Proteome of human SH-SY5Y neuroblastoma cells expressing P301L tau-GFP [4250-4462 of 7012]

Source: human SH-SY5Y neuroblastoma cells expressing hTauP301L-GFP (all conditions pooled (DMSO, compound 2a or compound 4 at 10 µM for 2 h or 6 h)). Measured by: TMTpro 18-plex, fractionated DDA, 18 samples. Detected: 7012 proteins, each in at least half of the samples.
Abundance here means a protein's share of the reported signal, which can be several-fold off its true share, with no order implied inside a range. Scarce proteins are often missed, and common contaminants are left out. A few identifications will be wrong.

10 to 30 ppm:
* AAK1
* ABCD1
* ACAD8
* AFF4
* ANKLE2
* ATP6V1F
* ATP8A1
* BLOC1S1
* BOLA3
* BPGM
* BRD9
* BRMS1L
* BTBD7
* C1orf122
* C1orf50
* C8orf82
* CADM3
* CADM4
* CAND2
* CAPN7
* CCDC43
* CCNA2
* CCNY
* CD47
* CDK4
* CDKN2AIPNL
* CHTF18
* CIAO2B
* CLCN3
* CMC1
* CMIP
* CNOT10
* COG3
* COMMD2
* COMMD5
* DAB2IP
* DERL1
* DGKZ
* DHODH
* DHX33
* DIRAS1
* DPP6
* DSCC1
* DVL2
* EBAG9
* ECSIT
* EGLN1
* EHD3
* ELP6
* EMC3
* EMC6
* ETHE1
* EYA4
* FAM210B
* FBXO21
* FIGNL1
* FLNC
* FNDC3B
* FUNDC2
* GALNT2
* GCSH
* GDAP2
* GLE1
* GNL3L
* GON7
* GPS2
* GRK3
* GTF2A1
* GTF2H2C/GTF2H2
* HPS5
* HS1BP3
* ING1
* INPP5F
* IQCG
* ITGAV
* ITSN1
* JADE3
* JUN
* KDM5C
* KIF26A
* KLF13
* KTI12
* LAMTOR3
* LANCL2
* LARP1B
* LMO7
* LNPEP
* MAGT1
* MALSU1
* MBOAT7
* MED10
* MED29
* MELK
* METTL1
* MFSD10
* MIS18A
* MPI
* MRM2
* MRPL14
* MRPL21
* MRPL34
* MTA3
* N4BP1
* NDRG4
* NFIC
* NIT1
* NME3
* NRDE2
* NUDT12
* NUP42
* OTULIN
* OXSM
* PANK4
* PAXX
* PCDHB14
* PCDHGC3
* PDPK1/PDPK2P
* PDRG1
* PDZRN3
* PEX3
* PHKG2
* PIAS1
* PIGG
* PIMREG
* PNPLA6
* POGLUT2
* POLR1D
* PPP6R1
* PSD3
* PSMC3IP
* PVR
* PYROXD1
* QSOX2
* RAD51
* RAP2C
* RASA1
* RBCK1
* RBM15B
* RHOB
* RIMOC1
* RIPOR1
* ROR2
* RP9
* RPL36AL
* RPP38
* RPUSD3
* RRAS2
* RSBN1
* SAR1B
* SCO2
* SELENON
* SH3BP5L
* SLC16A1
* SLC7A6OS
* SLIT3
* SMARCAL1
* SMG1
* SMYD3
* SNAP23
* SNTB2
* SNX15
* SNX19
* SORCS1
* SP3
* SPIN1
* SQLE
* SRRM3
* STK10
* STK32C
* SURF2
* TAF12
* TAF9
* TECPR1
* TICAM2/TMED7
* TIMM23
* TJAP1
* TLE4
* TMED8
* TMEM223
* TMUB1
* TNIK
* TNRC6C
* TP53RK
* TPRKB
* TRIM11
* TRMT1
* TSC1
* TSEN34
* TSR3
* UBAC1
* UBL7
* UQCC1
* USE1
* USP16
* VIP
* VPS8
* WDR55
* WDR81
* WNK2
* WWP2
* XPO4
* XXYLT1
* ZC3H7B
* ZEB1
* ZEB2
* ZFPL1
* ZNF219
* ZNF428
* ZNF460
* ZNF579
* ZNF687
* ZNF732/ZNF722/ZNF679/…
* ZYG11B